# Rattus norvegicus Apolipoprotein A-IV (Apoa4)

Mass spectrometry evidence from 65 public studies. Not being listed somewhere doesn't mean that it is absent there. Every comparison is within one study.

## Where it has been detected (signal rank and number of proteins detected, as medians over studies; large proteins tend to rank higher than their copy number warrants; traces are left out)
- blood serum | #34 of 660 (2 studies, 32 to 35)
- blood plasma | #30 of 230 (3 studies, 25 to 73)
- cerebrospinal fluid | #54 of 730 (2 studies, 44 to 65)
- primitive heart tube | #190 of 7100 (1 study)
- left atrium | #200 of 5600 (1 study)
- right atrium | #200 of 5700 (1 study)
- heart primordium | #310 of 7200 (1 study)
- left ventricle | #310 of 5400 (1 study)
- neurointermediate lobe of pituitary | #390 of 7400 (2 studies, 360 to 430)
- cochlea | #220 of 2000 (1 study)
- lung | #380 of 5100 (3 studies, 360 to 700)
- right ventricle | #320 of 3200 (2 studies, 300 to 340)
- heart ventricle | #260 of 2100 (1 study)
- blood | #210 of 1400 (1 study)
- heart left ventricle | #400 of 3300 (5 studies, 230 to 1800)
- submandibular gland | #480 of 4700 (1 study)
- heart | #460 of 4100 (10 studies, middle half 320 to 610)
- kidney | #460 of 4000 (6 studies, 300 to 990)
- kidney tubules | #660 of 5900 (1 study)
- bronchoalveolar lavage fluid | #190 of 470 (1 study)
- ovary | #520 of 2400 (1 study)
- liver microtissues | #320 of 880 (1 study)
- testis | #610 of 3000 (4 studies, 500 to 1900)
- spleen | #630 of 2600 (1 study)
- liver | #900 of 3300 (12 studies, middle half 650 to 1200)
- muscle | #600 of 1400 (1 study)
- glomerulus | #1200 of 6200 (1 study)
- skeletal muscle | #840 of 2600 (2 studies, 550 to 1100)
- biotube graft | #690 of 1600 (1 study)
- visual cortex | #790 of 1900 (1 study)
- skin | #520 of 780 (1 study)
- primary hepatocytes | #990 of 2200 (1 study)
- spinal cord | #1600 of 4900 (3 studies, 440 to 3400)
- cerebellum molecular layer | #2100 of 5100 (1 study)
- cerebellar white matter | #2000 of 4900 (1 study)
- urine | #1300 of 1900 (1 study)
- trigeminal ganglion | #2100 of 4800 (1 study)
- brain | #1900 of 3400 (6 studies, 1500 to 2300)
- hippocampus | #2700 of 6500 (2 studies, 2600 to 2900)
- thymus | #2200 of 3800 (1 study)
- frontal cortex | #4000 of 6700 (1 study)

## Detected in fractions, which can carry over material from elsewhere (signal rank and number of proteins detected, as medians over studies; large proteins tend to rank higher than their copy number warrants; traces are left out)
- blood plasma, depleted of abundant proteins | #22 of 270 (3 studies, 17 to 51)
- primary hepatocytes, culture medium | #38 of 720 (1 study)
- BxPC-3 cells, extracellular vesicles (Homo sapiens with Rattus norvegicus) | #110 of 960 (1 study)
- right ventricle, mitochondria | #490 of 2500 (1 study)
- liver, microsomes | #990 of 5400 (1 study)

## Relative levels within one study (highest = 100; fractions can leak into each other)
- heart 100, kidney 45, lung 42, liver 28, down to brain 3
- lung 100, kidney 58, skeletal muscle 26, testis 14
- kidney 100, testis 43, liver 43, brain 13

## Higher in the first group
- LPS-induced septic shock vs saline control, in left ventricle of heart of adult male Wistar rats: 1.8× (n=6)
- 4 h after 13.5 min ischemia-reperfusion vs early time point, without preconditioning, in left ventricular myocardium of adult male Sprague-Dawley rats: 1.8× (n=8)
- ZSF1 obese HFpEF vs WKY control, in liver of rats: 3.7× (n=5)
- 3 h after oleic acid vs before treatment, in lung tissue of rats: 4× (n=3)
- 6 h after oleic acid vs before treatment, in lung tissue of rats: 3.4× (n=3)
- cryoapplication spinal cord injury site vs intact (15 h), in spinal cord of adult Sprague-Dawley rats: 4.6× (n=2)

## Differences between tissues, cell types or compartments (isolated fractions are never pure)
- brain vs liver, in Rattus norvegicus: 3.7× lower (n=3)
- kidney vs liver, in Rattus norvegicus: 1.9× higher (n=3)
- tubules vs glomeruli, after ex vivo perifusion, in Rattus norvegicus: 3.1× higher (n=3)
- liver vs brain, in Rattus norvegicus: 9.4× higher (n=8, technical repeats)
- lung vs kidney, in Rattus norvegicus: 1.6× higher (n=4)
- skeletal muscle vs heart, in Rattus norvegicus: 3.4× lower (n=8, technical repeats)
- leg muscle vs kidney, in Rattus norvegicus: 1.9× lower (n=4)
- testis vs kidney, in Rattus norvegicus: 3.9× lower (n=4)